== Golga4 (Golgin subfamily A member 4), Mus musculus ==

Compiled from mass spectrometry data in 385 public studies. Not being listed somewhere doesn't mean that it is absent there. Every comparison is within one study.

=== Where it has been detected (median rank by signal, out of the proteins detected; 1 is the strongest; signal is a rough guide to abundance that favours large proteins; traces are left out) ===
  colon epithelial cells: rank 150 of 6800 (3 studies, 120 to 1100)
  colon epithelium (Mus musculus with Citrobacter rodentium): rank 220 of 6300 (1 study)
  diaphragm: rank 350 of 6100 (1 study)
  B16-F10 cells: rank 480 of 7400 (1 study)
  embryo head: rank 520 of 7400 (1 study)
  glomeruli: rank 600 of 9700 (1 study)
  lung fibroblasts: rank 660 of 7100 (1 study)
  heart left ventricle: rank 640 of 4600 (4 studies, 350 to 1800)
  mini-oocytes: rank 820 of 6000 (1 study)
  mast cells: rank 1000 of 6600 (1 study)
  MH22a cells: rank 1000 of 6300 (1 study)
  ML-1 cells: rank 1200 of 7000 (1 study)
  spermatocytes: rank 1200 of 7000 (1 study)
  cortical GFP-negative cells: rank 910 of 3900 (2 studies, 880 to 930)
  gastric epithelial cells: rank 960 of 4400 (1 study)
  blood progenitor cells: rank 1300 of 8300 (1 study)
  bone marrow-derived macrophages: rank 1100 of 5600 (6 studies, 290 to 3200)
  pancreas: rank 1300 of 7000 (3 studies, 90 to 2600)
  sublingual gland: rank 960 of 3900 (1 study)
  intestine: rank 1300 of 6000 (4 studies, 1000 to 2200)
  B16 cells: rank 1300 of 5600 (1 study)
  Paneth cells (Mus musculus with Salmonella enterica): rank 1100 of 4600 (1 study)
  round spermatids: rank 1300 of 6100 (2 studies, 450 to 2200)
  Paneth cells: rank 1200 of 4600 (1 study)
  sperm: rank 1200 of 4600 (2 studies, 1100 to 1400)
  ileum: rank 1200 of 3800 (2 studies, 140 to 2200)
  forebrain: rank 1700 of 7600 (1 study)
  fibroblasts: rank 1800 of 7900 (1 study)
  NIH-3T3 cells: rank 1500 of 5700 (3 studies, 950 to 4600)
  immortalized macrophages: rank 880 of 1900 (1 study)
  hepatocytes: rank 1700 of 6600 (3 studies, 1500 to 3100)
  large intestine: rank 1800 of 7300 (1 study)
  dorsal root ganglion: rank 1900 of 7900 (3 studies, 1500 to 2100)
  submandibular gland: rank 1300 of 3900 (1 study)
  testis: rank 1600 of 5500 (8 studies, middle half 610 to 2300)
  BV-2 cells: rank 1700 of 6200 (3 studies, 1400 to 4000)
  striatum: rank 2000 of 7800 (3 studies, 720 to 2800)
  podocytes: rank 1700 of 5500 (2 studies, 1200 to 2100)
  corpus callosum: rank 1500 of 4500 (1 study)
  pancreatic islets: rank 1800 of 5900 (5 studies, 290 to 2000)
  proximal colon: rank 1800 of 5900 (1 study)
  full-grown oocytes: rank 1300 of 3200 (2 studies, 1000 to 1600)
  Th2 cells: rank 2000 of 7200 (2 studies, 1500 to 2400)
  distal colon: rank 1800 of 6000 (1 study)
  NSC-34 cells: rank 1900 of 6300 (1 study)
  colon: rank 2100 of 7500 (5 studies, 800 to 4000)
  kidney: rank 1800 of 5800 (20 studies, middle half 1200 to 2400)
  heart: rank 1600 of 4300 (24 studies, middle half 950 to 2000)
  liver sinusoidal endothelial cells: rank 2000 of 6500 (1 study)
  peritoneal mast cells: rank 1700 of 4700 (1 study)
  primary neurons: rank 2400 of 9200 (1 study)
  left atrium: rank 1800 of 5300 (2 studies, 720 to 2900)
  cortical neurons (Mus musculus with West Nile virus): rank 1800 of 4800 (1 study)
  skeletal muscle: rank 1500 of 3700 (7 studies, 690 to 2400)
  retina: rank 2000 of 6100 (5 studies, 1300 to 3900)
  spinal cord macrophages: rank 2400 of 8400 (1 study)
  oocytes: rank 1600 of 3600 (4 studies, 1100 to 2300)
  right atrium: rank 1900 of 5500 (2 studies, 740 to 3200)
  liver: rank 1900 of 5300 (53 studies, middle half 1200 to 2900)
  CD4+ T cells: rank 2200 of 7100 (3 studies, 2200 to 3600)
  intestinal crypts: rank 1700 of 3800 (2 studies, 1500 to 1800)
  MIN6 cells: rank 2100 of 5600 (2 studies, 1400 to 2700)
  stomach: rank 2400 of 7700 (3 studies, 1800 to 3400)
  thoracic aorta: rank 2400 of 7900 (1 study)
  cardiomyocytes: rank 2100 of 5800 (2 studies, 420 to 3800)
  naive CD4+ T cells: rank 1800 of 4200 (2 studies, 1400 to 2200)
  cortical astrocytes: rank 2300 of 6500 (1 study)
  thalamus: rank 2600 of 8800 (1 study)
  spermatogonia: rank 2200 of 5900 (2 studies, 1600 to 2800)
  colon (Mus musculus with Citrobacter rodentium): rank 2000 of 4700 (1 study)
  LM3 cells: rank 2200 of 5800 (1 study)
  peritoneal exudate cells: rank 2000 of 4700 (1 study)
  lens: rank 1600 of 3100 (2 studies, 1300 to 1900)
  hepatoma cells: rank 2700 of 8600 (1 study)
  N9 microglia: rank 2300 of 6300 (1 study)
  forebrain excitatory neurons: rank 2000 of 4700 (1 study)
  KP-1 cells: rank 1800 of 3600 (1 study)
  small intestine: rank 2300 of 6000 (2 studies, 1500 to 3100)
  bEnd.3 cells: rank 2200 of 5600 (1 study)
  E0771 cells: rank 2400 of 6000 (1 study)
  2-cell embryo: rank 1400 of 2200 (1 study)
  left ventricle: rank 2100 of 4800 (5 studies, 720 to 2500)
  Th17 cells: rank 2400 of 6000 (1 study)
  paw skin: rank 2700 of 6900 (2 studies, 1500 to 3800)
  microglia: rank 2700 of 7000 (5 studies, 1700 to 3600)
  C2C12 cells: rank 2700 of 7200 (1 study)
  IMG microglial cells: rank 2900 of 7700 (2 studies, 620 to 5100)
  alveolar macrophages: rank 2100 of 4000 (1 study)
  cerebral cortex: rank 2700 of 6700 (4 studies, 2000 to 3100)
  right ventricle: rank 2300 of 4900 (3 studies, 890 to 2600)
  posterior presomitic mesoderm: rank 2800 of 7400 (1 study)
  lung adenocarcinoma cells: rank 2500 of 5500 (1 study)
  Neuro-2a cells: rank 2800 of 7200 (2 studies, 2700 to 3000)
  kidney glomerulus: rank 3100 of 8800 (1 study)
  lung tumor: rank 2500 of 5500 (1 study)
  CGR8 cells: rank 2600 of 6000 (1 study)
  embryonic stem cells: rank 2500 of 5300 (19 studies, middle half 2100 to 3000)
  CD8+ T cells: rank 3000 of 7700 (4 studies, 890 to 4700)
  muscle: rank 2000 of 3500 (2 studies)
  immortalized bone marrow-derived macrophages: rank 2300 of 4400 (3 studies, 1200 to 2600)
  mesangial cells: rank 2000 of 3500 (1 study)
  neural retina: rank 2700 of 6200 (2 studies, 2200 to 3200)
  activated CD4+ T cells: rank 2300 of 4600 (2 studies, 1900 to 2800)
  osteoclasts: rank 2000 of 3400 (1 study)
  lung: rank 2600 of 5800 (15 studies, middle half 2300 to 3100)
  cardiac outflow tract: rank 2700 of 6200 (1 study)
  somites: rank 3000 of 7500 (1 study)
  KPK cells: rank 2100 of 3700 (1 study)
  glomerular endothelial cells: rank 2200 of 4000 (1 study)
  frontal cortex: rank 2300 of 4200 (1 study)
  macrophages: rank 2600 of 5500 (2 studies, 2400 to 2900)
  late 2-cell embryo: rank 2600 of 5200 (2 studies, 2300 to 2800)
  MII oocytes: rank 2600 of 5200 (3 studies, 1400 to 2800)
  brain: rank 3000 of 6700 (16 studies, middle half 1600 to 3500)
  skin fibroblasts: rank 2600 of 5400 (1 study)
  hippocampus: rank 3000 of 6600 (6 studies, 360 to 5100)
  anterior presomitic mesoderm: rank 3200 of 7500 (1 study)
  jejunum: rank 3200 of 7600 (2 studies, 3000 to 3400)
  kidney medullary cells: rank 2400 of 4200 (1 study)
  liver endothelial cells: rank 2400 of 4100 (1 study)
  late 1-cell embryo: rank 2700 of 5200 (2 studies, 2600 to 2800)
  gonadal adipose tissue: rank 3000 of 6400 (1 study)
  spleen: rank 3100 of 6600 (9 studies, middle half 1600 to 3900)
  preosteoclasts: rank 2800 of 5600 (1 study)
  glomerulus: rank 2700 of 5100 (4 studies, 2400 to 4000)
  Ba/F3 cells: rank 2800 of 5300 (2 studies, 2700 to 2900)
  ovary: rank 3200 of 6900 (2 studies, 2900 to 3500)
  tenocytes: rank 3000 of 6200 (1 study)
  B cells: rank 3200 of 6800 (2 studies, 2400 to 4000)
  brown adipose tissue: rank 2800 of 5300 (4 studies, 1300 to 4000)
  MutuDC cells: rank 3100 of 6400 (1 study)
  gonadal white adipocytes: rank 3400 of 7600 (1 study)
  lymph node T cells: rank 3200 of 7000 (1 study)
  visceral adipose tissue: rank 3600 of 8700 (1 study)
  soleus muscle: rank 2800 of 5000 (3 studies, 1900 to 2800)
  subcutaneous adipose tissue: rank 3700 of 8700 (1 study)
  cultured hippocampal neurons: rank 2600 of 4400 (1 study)
  muscle-tendon junction: rank 2300 of 3400 (1 study)
  Hoxb8-derived macrophages: rank 2900 of 5100 (2 studies, 2800 to 2900)
  iKras PDAC cells: rank 2900 of 5100 (1 study)
  intestinal epithelial cells: rank 3500 of 7300 (1 study)
  pericytes: rank 2900 of 5000 (1 study)
  kidney tubules: rank 3200 of 6100 (2 studies, 3200 to 3300)
  blastocyst: rank 2800 of 4400 (3 studies, 2300 to 3600)
  embryo: rank 3100 of 5400 (2 studies)
  neocortex: rank 3000 of 5100 (1 study)
  cytotoxic T cells: rank 3400 of 6600 (1 study)
  midbrain: rank 3000 of 5100 (1 study)
  activated B cells: rank 3700 of 7800 (2 studies, 3200 to 4300)
  intestinal organoids: rank 2900 of 4600 (1 study)
  cecum: rank 2800 of 4200 (1 study)
  epididymal white adipose tissue: rank 3000 of 4800 (3 studies, 2700 to 4500)
  alveolar type 2 cells: rank 2600 of 3700 (1 study)
  lung neutrophils: rank 2800 of 4200 (1 study)
  pancreatic cancer cells: rank 3700 of 7100 (1 study)
  neuroblastoma tumor: rank 4000 of 8200 (2 studies, 3600 to 4400)
  pluripotent stem cells: rank 3700 of 7000 (1 study)
  prefrontal cortex: rank 3500 of 6200 (3 studies, 2100 to 3900)
  RAW264.7 cells: rank 3300 of 5500 (2 studies, 2900 to 3700)
  embryonic fibroblasts: rank 3700 of 6800 (13 studies, middle half 2100 to 4300)
  calvarial osteoblasts: rank 3100 of 4800 (1 study)
  pancreatic epithelial cells: rank 3300 of 5400 (1 study)
  cerebellum: rank 3800 of 6900 (3 studies, 1500 to 4000)
  head: rank 3500 of 5800 (1 study)
  subcutaneous white adipose tissue: rank 3900 of 7100 (2 studies, 3000 to 4800)
  bone marrow inflammatory monocytes: rank 3800 of 6700 (1 study)
  cultured microglia: rank 4000 of 7000 (1 study)
  spinal cord stem cell cultures: rank 3300 of 4900 (1 study)
  mIMCD3 cells: rank 3500 of 5400 (1 study)
  marginal zone B cells: rank 3300 of 4900 (1 study)
  splenic marginal zone B cells: rank 3300 of 4900 (1 study)
  AML cells: rank 3600 of 5600 (1 study)
  astrocytes: rank 4000 of 6800 (2 studies)
  gastruloids: rank 3400 of 5000 (1 study)
  activated splenocytes: rank 3500 of 5000 (1 study)
  peritoneal macrophages: rank 4100 of 6800 (1 study)
  LLC cells: rank 3700 of 5500 (1 study)
  bone marrow: rank 4400 of 7600 (2 studies, 2800 to 5900)
  Hepa 1-6 cells: rank 4600 of 7800 (1 study)
  hippocampal neurons: rank 4700 of 8000 (1 study)
  adipose tissue: rank 4300 of 6500 (1 study)
  thymus: rank 4900 of 8000 (1 study)
  T cells: rank 4900 of 7400 (1 study)
  mammary xenograft tumor (Homo sapiens with Mus musculus): rank 5700 of 8300 (1 study)

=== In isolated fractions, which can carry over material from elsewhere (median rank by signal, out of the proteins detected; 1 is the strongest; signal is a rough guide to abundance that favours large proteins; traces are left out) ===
  prefrontal cortex, synaptic membranes: rank 360 of 3100 (1 study)
  heart left ventricle, soluble fraction: rank 450 of 3800 (1 study)
  primary myoblasts, cytoplasm: rank 460 of 3800 (1 study)
  striatum, synaptic membranes: rank 410 of 3000 (1 study)
  heart, membranes: rank 580 of 4900 (1 study)
  hippocampus, synaptic membranes: rank 450 of 2900 (1 study)
  cerebellum, synaptic membranes: rank 470 of 3000 (1 study)
  liver, mitochondria: rank 460 of 2000 (1 study)
  embryonic stem cells, chromatin: rank 970 of 7900 (1 study)
  bone marrow-derived dendritic cells, phagosomes: rank 620 of 2300 (1 study)
  epiblast stem cells, chromatin: rank 920 of 4000 (1 study)
  MH-S cells, extracellular vesicles: rank 1100 of 4300 (1 study)
  pancreas, soluble fraction: rank 1100 of 4000 (1 study)
  liver, post-nuclear supernatant: rank 1100 of 3800 (1 study)
  brain, extracellular vesicles: rank 1100 of 3700 (1 study)
  early differentiated embryonic stem cells, chromatin: rank 1200 of 4200 (1 study)
  striatum, synaptosomes: rank 2100 of 7800 (1 study)
  bone marrow, membranes: rank 2300 of 8900 (1 study)
  kidney, nuclear extract: rank 2100 of 7200 (1 study)

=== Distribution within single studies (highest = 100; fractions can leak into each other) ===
  kidney 100, liver 72, brain 57
  kidney 100, small intestine 77, large intestine 77, heart 77, down to brain 33
  dorsal root ganglion 100, dorsal spinal cord 27, paw skin 24, sciatic nerve 10
  fractions of 4T1 cells: 2800 g pellet 100, large extracellular vesicles 89, blebbisomes 17, small extracellular vesicles 13

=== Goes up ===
  activated vs naive — primary B cells from mouse lymph nodes — 1.9× (n=3)
  LPS and IL-4 (24 h) vs naive — CD19+ B cells sorted from lymph nodes of adult C57BL/6 mice — 1.8× (n=3)
  C. rodentium-attached vs non-attached cells, wild-type infection at 6 dpi — EpCAM+ colonic epithelial cells sorted from distal colon of C57BL/6 mice — 1.4× (n=3)
  Clpp knockout plus Lonp1 knockdown vs control — immortalized mouse embryonic fibroblasts — quantified only in CLPP KO + LONP1 KD (n=3)
  Lonp1 siRNA knockdown vs non-targeting siRNA, both in Clpp knockout cells — immortalized mouse embryonic fibroblasts — quantified only in CLPP KO + LONP1 KD (n=3)
  4 weeks high-fat diet then 4 weeks chow vs 8 weeks regular chow — epididymal visceral white adipose tissue of mice — quantified only in HFD then chow (n=5)
  medium from Atg7 knockout adipocytes vs medium from wild type adipocytes, both on high-fat diet — medium conditioned for 24 h by gonadal white adipose tissue adipocytes from high-fat-diet-fed mice — 1.8× (n=4)
  LPS (6 h) vs untreated — immortalized mouse macrophages (wild type) — 2× (n=3)
  LPS (24 h) vs untreated — immortalized mouse macrophages (wild type) — 2.6× (n=3)
  LPS (24 h) vs untreated, in MARCKS knockout cells — immortalized mouse macrophages with CRISPR MARCKS knockout — 2.4× (n=3)
  differentiated enterocyte-like state (Wnt inhibition with IWP-2) vs crypt-like state (Wnt stimulation with CHIR99021) — mini-gut organoids grown from mouse Lgr5+ intestinal stem cells in Matrigel — 2.4× (n=3)
  differentiated (Wnt inhibition, IWP-2) vs crypt-like (Wnt stimulation, CHIR99021) — mini-gut organoids grown in Matrigel from mouse Lgr5+ intestinal stem cells — 2.4× (n=3)
  tirapazamine-resistant subline (kept in 5 µM tirapazamine) vs parental line — mouse MH22a hepatoma cells — 1.3× (n=3)
  APP NL-G-F knock-in vs wild type, 12 months old — CD11b-positive microglia isolated from cerebrum of mice — 1.8× (n=3)
  4F mini-oocytes (day 21) vs in vivo fully grown oocytes — oocyte-like cells (mini-oocytes) induced in culture from mouse embryonic stem cells vs fully grown oocytes collected from ovaries of mice — 3× (n=3)
  8F mini-oocytes (day 21) vs in vivo fully grown oocytes — oocyte-like cells (mini-oocytes) induced in culture from mouse embryonic stem cells vs fully grown oocytes collected from ovaries of mice — 2.2× (n=3)
  valinomycin with oleic acid vs valinomycin alone — mouse NIH-3T3 fibroblasts — quantified only in Valinomycin + oleic acid (n=3)
  zygotene vs leptotene spermatocytes — sorted male germ cells from mouse testis — 1.5× (n=3)

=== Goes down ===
  anti-IgM + anti-CD40 (40 h) vs naive — B cells purified from lymph nodes of adult C57BL/6 mice — 1.6× (n=3)
  anti-IgM + anti-CD40 + IL-4 (40 h) vs naive — B cells purified from lymph nodes of adult C57BL/6 mice — 1.7× (n=3)
  blastocyst vs full-grown oocyte — blastocysts from C57BL/6J female x PWK/PhJ male mice, cultured in vitro from 8-cell embryos vs full-grown oocytes of C57BL/6J female mice — 4.2× (n=2)
  DSS colitis day 80 vs healthy — decellularized extracellular matrix of colon from mice — 1.7× (n=5)
  48 h of epiblast-like cell induction vs untreated — mouse embryonic stem cells (E14TG2a) differentiated towards epiblast-like cells — 1.8× (n=4)
  72 h of epiblast-like cell induction vs untreated — mouse embryonic stem cells (E14TG2a) differentiated towards epiblast-like cells — 2.2× (n=4)
  48 h vs 0 h — mouse embryonic stem cell-derived gastruloids — 1.5× (n=3)
  72 h vs 0 h — mouse embryonic stem cell-derived gastruloids — 1.6× (n=3)
  96 h vs 0 h — mouse embryonic stem cell-derived gastruloids — 3.1× (n=3)
  120 h vs 0 h — mouse embryonic stem cell-derived gastruloids — 1.8× (n=3)
  heterozygous Chchd10 mutant knock-in vs wild type — heart tissue of mice — 1.6× (n=4)
  ethanol vs untreated, in Bbs4 knockout cells — mouse kidney medullary (KM) cells — 5.1× (n=3)
  postnatal day 15 vs day 10 — oocytes isolated from mouse ovaries — 3.3× (n=6)
  BB94 vs DMSO — conditioned medium of cultured pancreatic cancer cells derived from KPCP mouse tumors — 2.1× (n=3)
  beta-cell Vps41 knockout vs floxed control — pancreatic islets of female mice — 1.6× (n=3)
  24 h 2D culture of primary hepatocytes vs whole liver — primary hepatocytes isolated from liver of adult male C57BL/6NTac mice and 2D-cultured vs liver of adult male C57BL/6NTac mice — 2.8× (n=8)

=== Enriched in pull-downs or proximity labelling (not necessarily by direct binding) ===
  TurboID-expressing cells vs untransduced cells, both with biotin and PBS — streptavidin pull-downs of biotinylated proteins from BV-2 mouse microglia expressing TurboID alone vs streptavidin pull-downs of biotinylated proteins from untransduced BV-2 mouse microglia — quantified only in TurboID PBS (n=3)
  C15-TurboID proximity labeling vs 802-TurboID control — streptavidin pull-downs from mouse cells expressing ectromelia virus C15 protein constructs — 2.5× (n=5)
  neurofascin-155-TurboID proximity labelling vs no-TurboID control — streptavidin pull-downs from sternocleidomastoid muscle of biotin-injected mice — quantified only in Nfasc-TurboID (n=2)

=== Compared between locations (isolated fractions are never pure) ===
  distal vs proximal colon epithelium — Mus musculus — 3.8× lower (n=4)
  dorsal spinal cord vs dorsal root ganglia — Mus musculus — 3.6× lower (n=6)
  kidney vs brain — Mus musculus — 1.7× higher (n=2)
  kidney vs liver, ZT4 — Mus musculus nuclear extract — 1.6× higher (n=3)
  kidney vs liver, ZT7 — Mus musculus nuclear extract — 1.8× higher (n=3)

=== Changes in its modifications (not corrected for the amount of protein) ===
  S100 phosphorylation (Q91VW5): 72 h of epiblast-like cell induction vs untreated — mouse embryonic stem cells (E14TG2a) differentiated towards epiblast-like cells — 4.2× lower (n=4)
  S26 and/or S27 phosphorylation (Q91VW5): chronic insulin vs untreated, both insulin-stimulated — mouse 3T3-L1 adipocytes differentiated in culture — 1.9× higher (n=4)
  S26 and/or S27 phosphorylation (Q91VW5): dexamethasone vs untreated, both insulin-stimulated — mouse 3T3-L1 adipocytes differentiated in culture — 1.8× lower (n=4)
  S41 phosphorylation (Q91VW5): insulin stimulation vs no insulin, both untreated — 3T3-L1 adipocytes differentiated in culture from fibroblasts — 3.1× higher (n=4)
  S41 phosphorylation (Q91VW5): insulin (100 nM, 10 min) vs no insulin, in control cells — mouse 3T3-L1 adipocytes differentiated in culture — 2.3× higher (n=6)
  S41 phosphorylation (Q91VW5): insulin (100 nM, 10 min) vs no insulin, in chronic insulin-treated cells — mouse 3T3-L1 adipocytes differentiated in culture — 2.4× higher (n=4)
  S41 phosphorylation (Q91VW5): insulin (100 nM, 10 min) vs no insulin, in TNF-treated cells — mouse 3T3-L1 adipocytes differentiated in culture — 2.4× higher (n=4)
  S41 phosphorylation (Q91VW5): insulin (100 nM, 10 min) vs no insulin, in MPQ-treated cells — mouse 3T3-L1 adipocytes differentiated in culture — 3× higher (n=4); this study has 3 more such comparisons
  S41 phosphorylation (Q91VW5): HBSS starvation (1 h) vs fed DMEM, in ULK1-re-expressing cells — ULK1/ULK2 double knockout mouse embryonic fibroblasts — 1.7× lower (n=5)
  S41 phosphorylation (Q91VW5): 4OHT induction of cRAF-ErT2 (2 h) vs non-induced, both with DMSO — Erk1-knockout, Erk2-null mouse embryonic stem cells expressing analogue-sensitive Erk2 Q103A and inducible cRAF-ErT2 — 2.8× higher (n=3)
  S41 phosphorylation (Q91VW5): BVD-523 vs no inhibitor, Erk1 R84S, day 3 — mouse NIH3T3 cell clones stably expressing human Erk1 — 2.8× lower (n=3)
  S595 phosphorylation (Q91VW5): human ULK1 re-expression vs vector control, both starved in HBSS — ULK1/ULK2 double knockout mouse embryonic fibroblasts — 9.2× higher (n=5)
  S73 phosphorylation (Q91VW5): TNF vs untreated, both unstimulated — mouse 3T3-L1 adipocytes differentiated in culture — 11× higher (n=4)
  S73 phosphorylation (Q91VW5): Ybx1 shRNA knockdown vs non-targeting shRNA — mouse Ba/F3 pro-B cells expressing JAK2 V617F — 2.3× higher (n=4)
  S891 phosphorylation (Q91VW5): pilocarpine-induced status epilepticus vs mock treatment, both 24 h after, diazepam given to both — hippocampus of adult male C57BL/6N mice — 1.6× higher (n=4)
  S93 phosphorylation (Q91VW5): dexamethasone vs untreated, both insulin-stimulated — mouse 3T3-L1 adipocytes differentiated in culture — 1.8× higher (n=4)
  S93 phosphorylation (Q91VW5): antimycin A vs untreated, both insulin-stimulated — mouse 3T3-L1 adipocytes differentiated in culture — 2.5× higher (n=4)
  S93 phosphorylation (Q91VW5): dexamethasone vs untreated, both unstimulated — mouse 3T3-L1 adipocytes differentiated in culture — 2.3× higher (n=4)
  S93 phosphorylation (Q91VW5): antimycin A vs untreated, both unstimulated — mouse 3T3-L1 adipocytes differentiated in culture — 2.3× higher (n=4)
  S93 phosphorylation (Q91VW5): 450 mOsm/l medium vs 350 mOsm/l control, both at 37 °C — quiescent primary lung fibroblasts from mice, grown to confluence in culture — 1.4× higher (n=2)
  S93 phosphorylation (Q91VW5): BVD-523 vs no inhibitor, Erk1 R84S, day 3 — mouse NIH3T3 cell clones stably expressing human Erk1 — 4.1× lower (n=3)
  T39 phosphorylation (Q91VW5): dexamethasone vs untreated, both unstimulated — mouse 3T3-L1 adipocytes differentiated in culture — 2.2× higher (n=4)
  T39 phosphorylation (Q91VW5): HBSS starvation (1 h) vs fed DMEM, in ULK1-re-expressing cells — ULK1/ULK2 double knockout mouse embryonic fibroblasts — 3.3× lower (n=5)
  T39 phosphorylation (Q91VW5): 4OHT induction of cRAF-ErT2 (2 h) vs non-induced, both with DMSO — Erk1-knockout, Erk2-null mouse embryonic stem cells expressing analogue-sensitive Erk2 Q103A and inducible cRAF-ErT2 — 3.7× higher (n=3)
  T43 phosphorylation (Q91VW5): 32 °C vs 37 °C, both in 350 mOsm/l medium — quiescent primary lung fibroblasts from mice, grown to confluence in culture — 1.6× lower (n=2)